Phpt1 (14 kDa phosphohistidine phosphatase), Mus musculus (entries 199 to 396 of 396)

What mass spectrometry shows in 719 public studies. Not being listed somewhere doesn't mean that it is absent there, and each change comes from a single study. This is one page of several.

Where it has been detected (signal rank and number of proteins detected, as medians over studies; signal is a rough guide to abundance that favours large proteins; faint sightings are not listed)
- forepaw | rank 1600 of 3500 (1 study)
- Hoxb8-derived macrophages | rank 1900 of 5100 (2 studies, 1800 to 2000)
- hippocampal CA pyramidal cell layer | rank 1700 of 3800 (1 study)
- hippocampal slice culture | rank 1200 of 1800 (1 study)
- tenocytes | rank 2200 of 6200 (1 study)
- bone marrow pro/pre-B cells | rank 1800 of 4200 (1 study)
- lymph node T cells | rank 2300 of 7000 (1 study)
- kidney cortex | rank 1100 of 1700 (1 study)
- bone marrow | rank 1900 of 4400 (4 studies, 1300 to 3400)
- submandibular gland | rank 1700 of 3900 (1 study)
- peritoneal mast cells | rank 1900 of 4700 (1 study)
- cortical neurons (Mus musculus with West Nile virus) | rank 2000 of 4800 (1 study)
- spinal cord macrophages | rank 2600 of 8400 (1 study)
- LM3 cells | rank 2200 of 5800 (1 study)
- lung neutrophils | rank 1900 of 4200 (1 study)
- IMG microglial cells | rank 2500 of 7700 (2 studies, 2500 to 2600)
- CT26 cells | rank 1300 of 2100 (1 study)
- tail tendon | rank 1400 of 2300 (1 study)
- dentate gyrus | rank 1800 of 3800 (2 studies, 1600 to 2000)
- hepatocytes | rank 2500 of 7600 (3 studies, 1200 to 4000)
- NIH-3T3 cells | rank 2000 of 4600 (8 studies, middle half 1600 to 2700)
- activated T cells | rank 1400 of 2300 (1 study)
- liver sinusoidal endothelial cells | rank 2400 of 6500 (1 study)
- activated B cells | rank 2600 of 7800 (2 studies, 2600 to 2700)
- mammary tumor cells | rank 1600 of 2800 (2 studies, 1500 to 1700)
- kidney glomerulus | rank 2800 of 8800 (1 study)
- bone marrow neutrophils | rank 1900 of 3800 (2 studies, 1200 to 2600)
- Hoxb8-derived neutrophils | rank 1900 of 3900 (1 study)
- T-cell blasts | rank 2000 of 4100 (1 study)
- MutuDC cells | rank 2500 of 6400 (1 study)
- cytotoxic T cells | rank 2500 of 6600 (5 studies, 2000 to 2600)
- gonadal adipose tissue | rank 2500 of 6400 (1 study)
- muscle satellite cells | rank 1600 of 2700 (1 study)
- immortalized bone marrow-derived macrophages | rank 2100 of 4400 (5 studies, 1600 to 3500)
- granulosa cells | rank 1800 of 3200 (1 study)
- pancreatic ductal adenocarcinoma xenograft (Homo sapiens with Mus musculus) | rank 1700 of 2800 (1 study)
- large intestine | rank 2700 of 7300 (1 study)
- peritoneal exudate cells | rank 2200 of 4700 (1 study)
- C2C12 myotubes | rank 2300 of 5300 (2 studies, 470 to 4200)
- blood basophils | rank 2000 of 3700 (1 study)
- alveolar type 2 cells | rank 2000 of 3700 (1 study)
- GT1-7 cells | rank 2000 of 3700 (1 study)
- neuroblastoma tumor | rank 3000 of 8200 (2 studies, 940 to 5000)
- medial prefrontal cortex | rank 1600 of 2400 (1 study)
- colon epithelial cells | rank 2600 of 5800 (2 studies, 1400 to 3700)
- MEF cells | rank 2400 of 5100 (1 study)
- synovial fluid cells | rank 1900 of 3100 (1 study)
- preosteoclasts | rank 2500 of 5600 (1 study)
- fibroblasts | rank 2700 of 6400 (2 studies, 2500 to 2900)
- skin | rank 1800 of 2700 (3 studies, 1200 to 1800)
- splenic red pulp macrophages | rank 2800 of 6400 (1 study)
- primary hepatocytes | rank 2400 of 4900 (2 studies, 1700 to 3100)
- kidney tubules | rank 2700 of 6100 (2 studies, 2600 to 2800)
- spleen B cells | rank 2700 of 5900 (2 studies, 2000 to 3300)
- KP-1 cells | rank 2100 of 3600 (1 study)
- bEnd.3 cells | rank 2600 of 5300 (2 studies, 2500 to 2700)
- mesangial cells | rank 2100 of 3500 (1 study)
- cortical GFP-negative cells | rank 2200 of 3900 (2 studies, 1700 to 2700)
- adipose tissue | rank 2900 of 6500 (1 study)
- RAW264.7 cells | rank 2700 of 5500 (2 studies, 2400 to 2900)
- RAW264.7 cells (Mus musculus with Streptococcus suis) | rank 1900 of 2800 (1 study)
- embryonic stem cells | rank 2500 of 5000 (21 studies, middle half 2200 to 3000)
- head | rank 2800 of 5800 (1 study)
- alveolar macrophages | rank 2300 of 4000 (1 study)
- N9 microglia | rank 2900 of 6300 (1 study)
- intestinal organoids | rank 2500 of 4600 (3 studies, 800 to 2800)
- mixed forebrain culture | rank 2100 of 3300 (1 study)
- embryo head | rank 3300 of 7400 (1 study)
- J774A.1 cells | rank 3000 of 5900 (1 study)
- small intestine epithelium | rank 2600 of 4200 (2 studies, 2300 to 2800)
- mammary xenograft tumor (Homo sapiens with Mus musculus) | rank 3600 of 8100 (1 study)
- induced regulatory T cells | rank 2500 of 3800 (1 study)
- bone marrow monocytes | rank 2700 of 4100 (1 study)
- bone marrow-derived macrophages | rank 3300 of 6300 (6 studies, 1700 to 4300)
- pericytes | rank 3000 of 5000 (1 study)
- C2C12 cells | rank 3400 of 6100 (2 studies, 2700 to 4000)
- gonadal white adipocytes | rank 3800 of 7600 (1 study)
- B cells | rank 3600 of 6800 (2 studies, 2400 to 4800)
- colon (Mus musculus with Citrobacter rodentium) | rank 3000 of 4700 (1 study)
- hippocampal graft (Homo sapiens with Mus musculus) | rank 3900 of 7600 (1 study)
- gastruloids | rank 3200 of 5000 (1 study)
- Th17 cells | rank 3600 of 6000 (1 study)
- activated CD4+ T cells | rank 3300 of 4800 (1 study)
- B16-F10 cells | rank 4000 of 7400 (1 study)
- B16 cells | rank 3500 of 5600 (1 study)
- ileum | rank 3700 of 6100 (1 study)
- distal colon | rank 3700 of 6000 (1 study)
- ML-1 cells | rank 4100 of 7000 (1 study)
- proximal colon | rank 3800 of 5900 (1 study)
- BMA3.1A7 cells | rank 3700 of 5500 (1 study)
- intestinal epithelial cells | rank 4300 of 7300 (1 study)
- mast cells | rank 4100 of 6600 (1 study)
- γδT17 cells | rank 4200 of 6100 (1 study)

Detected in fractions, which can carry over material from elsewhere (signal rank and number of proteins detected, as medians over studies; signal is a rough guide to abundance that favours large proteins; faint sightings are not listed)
- retina outer nuclear layer, outer nuclear layer | rank 390 of 3200 (1 study)
- brain microvessels, microvascular fragments | rank 710 of 9100 (1 study)
- dental epithelium, nucleus | rank 340 of 2000 (1 study)
- skeletal muscle, soluble fraction | rank 430 of 3100 (1 study)
- cortical cultures, culture medium (Mus musculus with Human alphaherpesvirus 1) | rank 460 of 2600 (1 study)
- cancer-associated fibroblasts, culture medium | rank 590 of 3400 (1 study)
- retina photoreceptor segments, photoreceptor segments | rank 560 of 3000 (1 study)
- cortical cultures, culture medium | rank 510 of 2500 (1 study)
- skeletal muscle, cytosol | rank 430 of 1500 (1 study)
- astrocytes, culture medium | rank 660 of 3400 (1 study)
- cortical neuron neurites, neurites | rank 780 of 4500 (1 study)
- MH-S cells, extracellular vesicles | rank 840 of 4300 (1 study)
- cortical neuron soma, soma | rank 980 of 5800 (1 study)
- hippocampus, cytosol | rank 1200 of 7800 (1 study)
- heart left ventricle, soluble fraction | rank 1000 of 5500 (1 study)
- cerebral cortex, cytosol | rank 1300 of 8200 (1 study)
- bone marrow, cytoplasm | rank 1300 of 7300 (1 study)
- kidney, nuclear extract | rank 1700 of 7200 (1 study)
- striatum, synaptosomes | rank 2000 of 7800 (1 study)
- liver, cytoplasm | rank 1900 of 6600 (1 study)
- hippocampus, synaptosomes | rank 1900 of 6600 (2 studies, 1500 to 2400)
- cerebral cortex, synaptosomes | rank 2200 of 8100 (1 study)
- cerebral cortex, synaptoneurosomes | rank 2300 of 8600 (1 study)

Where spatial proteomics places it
- cytosol | kidney, liver, tibialis anterior muscle
- actin-binding proteins | cortical neurons, primary neurons

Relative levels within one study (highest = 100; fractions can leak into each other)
- left ventricle 100, right ventricle 74, left atrium 49, right atrium 41
- mesangial cells 100, podocytes 62, glomerular endothelial cells 39
- brain 100, kidney 89, liver 50
- thymus 100, spleen 63, lung 49, kidney 40
- late 2-cell embryo 100, MII oocytes 88, late 1-cell embryo 85, 4-cell embryo 81, down to blastocyst 38
- skeletal muscle 100, muscle-tendon junction 69, tendon 23
- microglia 100, BV-2 cells 33, cultured microglia 14
- skeletal muscle 100, heart 30, brain 18, gonadal adipose tissue 8, down to small intestine 2
- dorsal spinal cord 100, sciatic nerve 89, paw skin 61, dorsal root ganglion 45
- fractions of neural stem cells: cytosol 100, whole 34

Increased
- trametinib plus nintedanib (3 days) vs untreated — secreted proteins in concentrated culture supernatant of mouse 9091 pancreatic cancer cells — 2.5× (n=3)
- trametinib plus nintedanib (7 days) vs untreated — secreted proteins in concentrated culture supernatant of mouse 9091 pancreatic cancer cells — 3.4× (n=3)
- TLR9 ligand added vs none, in Rock1 knockout B cells stimulated with anti-IgM and anti-CD40 — splenic CD23+ B cells from mice, purified and stimulated in vitro — 1.4× (n=4)
- 5 days after Trypanosoma brucei brucei infection vs before infection, in control Black mice — blood plasma of C57BL/6 (Black) mice — 15× (n=4)
- 96 h vs 0 h — mouse embryonic stem cell-derived gastruloids — 1.8× (n=3)
- 120 h vs 0 h — mouse embryonic stem cell-derived gastruloids — 1.7× (n=3)
- 72 h vs 0 h — mouse embryonic stem cell-derived gastruloids — 2× (n=3)
- high-fat diet-induced obesity vs chow-fed control — inguinal white adipose tissue of adult male C57BL/6J mice — 1.8× (n=5)
- differentiated enterocyte-like state (Wnt inhibition with IWP-2) vs crypt-like state (Wnt stimulation with CHIR99021) — mini-gut organoids grown from mouse Lgr5+ intestinal stem cells in Matrigel — 1.6× (n=3)
- differentiated (Wnt inhibition, IWP-2) vs crypt-like (Wnt stimulation, CHIR99021) — mini-gut organoids grown in Matrigel from mouse Lgr5+ intestinal stem cells — 1.7× (n=3)
- postnatal day 1 vs embryonic day 15.5, wild type — whole lenses of postnatal day 1 C57BL/6J mice vs whole lenses of embryonic day 15.5 C57BL/6J mice — 1.3× (n=3)
- IL-4 and IL-33 vs untreated — cultured primary mouse mast cells — 1.6× (n=4)
- IgE, IL-4 and IL-33 vs untreated — cultured primary mouse mast cells — 1.7× (n=4)
- lean-mouse adipocyte EVs (ultracentrifugation) vs vehicle — SILAC heavy-labelled mouse MIN6 insulinoma cells — 1.8× (n=4)
- early diplotene vs late pachytene spermatocytes — sorted male germ cells from mouse testis — 1.6× (n=3)

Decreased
- angiotensin II infusion vs saline — aorta segments of adult male Ldlr-/- mice — 1.5× (n=48)
- high-fat diet vs regular chow diet, 6 months — aorta of Ldlr-deficient mice — 2.6× (n=4)
- anti-IgM (40 h) vs naive — B cells purified from lymph nodes of adult C57BL/6 mice — 1.7× (n=3)
- anti-IgM + anti-CD40 (40 h) vs naive — B cells purified from lymph nodes of adult C57BL/6 mice — 1.7× (n=3)
- blastocyst vs full-grown oocyte — blastocysts from C57BL/6J female x PWK/PhJ male mice, cultured in vitro from 8-cell embryos vs full-grown oocytes of C57BL/6J female mice — 4.1× (n=2)
- CD3/CD28 activation for 24 h vs non-stimulated, empty vector — primary CD4+ T cells from mice transduced with an empty vector — 1.6× (n=4)
- CD3/CD28 activation for 48 h vs non-stimulated, empty vector — primary CD4+ T cells from mice transduced with an empty vector — 1.8× (n=4)
- CD3/CD28 stimulation for 48 h vs not stimulated, Foxk1 knockout — CD8+ T cells from wild-type mice — 1.5× (n=4)
- wild-type C. rodentium-attached cells (6 dpi) vs uninfected — EpCAM+ colonic epithelial cells sorted from distal colon of C57BL/6 mice — 2.4× (n=3)
- CRM12 C. rodentium-attached cells (6 dpi) vs uninfected — EpCAM+ colonic epithelial cells sorted from distal colon of C57BL/6 mice — 2.4× (n=3)
- C. rodentium-attached vs non-attached cells, CRM12 infection at 6 dpi — EpCAM+ colonic epithelial cells sorted from distal colon of C57BL/6 mice — 1.4× (n=3)
- CYLD-deficient vs wild-type, day 3 of reprogramming — mouse embryonic fibroblasts and early iPSC colonies during reprogramming with Yamanaka factors — 3.9× (n=3)
- CYLD-deficient vs wild-type, day 4 of reprogramming — mouse embryonic fibroblasts and early iPSC colonies during reprogramming with Yamanaka factors — 5× (n=3)
- 24 h of epiblast-like cell induction vs untreated — mouse embryonic stem cells (E14TG2a) differentiated towards epiblast-like cells — 1.6× (n=4)
- 48 h of epiblast-like cell induction vs untreated — mouse embryonic stem cells (E14TG2a) differentiated towards epiblast-like cells — 1.5× (n=4)
- epiblast-like stem cells (72 h) vs 2iL ground state — mouse E14Tg2a embryonic stem cells — 1.8× (n=3)
- 2iL to serum/LIF for 7 days vs 2iL — mouse E14Tg2a embryonic stem cells — quantified only in 2iL ground state (n=3)
- 8 weeks high-fat diet vs 8 weeks regular chow — epididymal visceral white adipose tissue of mice — 2.2× (n=5)
- 4 weeks high-fat diet then 4 weeks chow vs 8 weeks regular chow — epididymal visceral white adipose tissue of mice — 1.8× (n=5)
- transfected Kdo2-lipid A (1 ng/mL, 24 h) vs untreated — immortalized bone-marrow-derived macrophages from mice — 1.6× (n=3)
- Pam3CSK4 priming then transfected Kdo2-lipid A vs untreated — immortalized bone-marrow-derived macrophages from mice — 1.6× (n=3)
- AML1-ETO-driven vs MLL-AF9-driven leukemia — leukemia stem cell-enriched GFP+Kit+ bone marrow cells from mice transplanted with LSK cells transduced with an oncogene — 2× (n=4)
- osmotic stress (sucrose 450 mosm/L, 24 h) vs control medium, both mock transfected — mouse embryonic fibroblast (MEF) cells — 1.9× (n=5)
- osmotic stress (sucrose 450 mosm/L, 24 h) vs control medium, both Bpgm knockdown — mouse embryonic fibroblast (MEF) cells — 1.7× (n=5)
- 24 h activation with anti-CD3/CD28 vs resting, young mice — naive CD4+ T cells purified from spleens of mice — 1.6× (n=3)
- Mettl9 knockout vs wild type — neural stem cells differentiated in culture from mouse E14 embryonic stem cells — 1.6× (n=3)
- valinomycin vs vehicle — mouse NIH-3T3 fibroblasts — quantified only in DMSO control (n=3)
- 24 h 2D culture of primary hepatocytes vs whole liver — primary hepatocytes isolated from liver of adult male C57BL/6NTac mice and 2D-cultured vs liver of adult male C57BL/6NTac mice — 2.8× (n=8)
- Pkp2 conditional knockout vs control — right ventricle of mice — 1.6× (n=5)
- activated (CD11a-positive) vs control (CD11a-negative) CD4+ T cells, in wild-type mice — flow-sorted splenic CD4+ T cells from Plasmodium chabaudi-infected mice at day 6 of infection — 2× (n=3)
- activated (CD11a-positive) vs control (CD11a-negative) CD4+ T cells, in P2rx7 knockout mice — flow-sorted splenic CD4+ T cells from Plasmodium chabaudi-infected mice at day 6 of infection — 2.7× (n=3)
- human aromatase overexpression (AROM+) vs wild type — testis of 11-month-old male mice — 1.6× (n=3)
- NHWD870 (4 mg/kg, 3 weeks) vs untreated — testis of six-week-old male C57 mice — 1.3× (n=3)

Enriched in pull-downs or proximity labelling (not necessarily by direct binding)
- APEX2 labeling vs APEX2-negative control — streptavidin pull-downs from medial forebrain bundle of adult mice with APEX2 expressed in dopaminergic neurons — quantified only in MFB APEX2 (n=4)
- APEX2 labeling vs APEX2-negative control — streptavidin pull-downs from ventral midbrain of adult mice with APEX2 expressed in dopaminergic neurons — quantified only in VM APEX2 (n=4)

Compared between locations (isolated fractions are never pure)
- brain capillary fraction vs whole brain lysate — Mus musculus — 5.4× lower (n=4)
- isolated brain endothelial cells vs full brain tissue — Mus musculus — 1.8× lower (n=4)
- dorsal spinal cord vs dorsal root ganglia — Mus musculus — 2.2× higher (n=6)
- kidney vs liver, ZT4 — Mus musculus nuclear extract — 2× higher (n=3)
- kidney vs liver, ZT7 — Mus musculus nuclear extract — 2.6× higher (n=3)
- left atrium vs left ventricle — heart tissue of mice — 1.8× lower (n=3)
- Lgr5-high cells vs Lgr5-low cells — Mus musculus — 1.6× higher (n=12)
- liver vs brain — Mus musculus — 2× lower (n=2)
- lung vs liver, ZT7 — Mus musculus nuclear extract — 2.2× higher (n=3)
- mesangial cells vs endothelial cells — Mus musculus — 2.6× higher (n=5)
- sorted mast cells vs total peritoneal exudate cells — Mus musculus — 1.9× higher (n=6)
- pDC vs cDC1 — Mus musculus — 1.9× higher (n=4)
- pDC vs cDC2 — Mus musculus — 1.8× higher (n=4)
- podocytes vs endothelial cells — Mus musculus — 1.6× higher (n=5)
- right atrium vs right ventricle — heart tissue of mice — 1.8× lower (n=3)
- epithelial cell-enriched fraction vs whole jejunum tissue — Mus musculus — 1.8× lower (n=9)
- exosomes vs parental cell lysate — Mus musculus T-cell blasts — 9.2× lower (n=3)
- tendon vs central muscle — soleus muscle of mice, dissected into parts — 4.3× lower (n=4)
- tendon vs muscle-tendon junction — soleus muscle of mice, dissected into parts — 3.1× lower (n=4)

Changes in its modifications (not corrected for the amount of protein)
- Y115 phosphotyrosine (Q9DAK9): Fgfr2 lacking exon 18 vs full-length Fgfr2 — mouse NMuMG mammary epithelial cells stably expressing the indicated construct — 1.9× higher (n=3)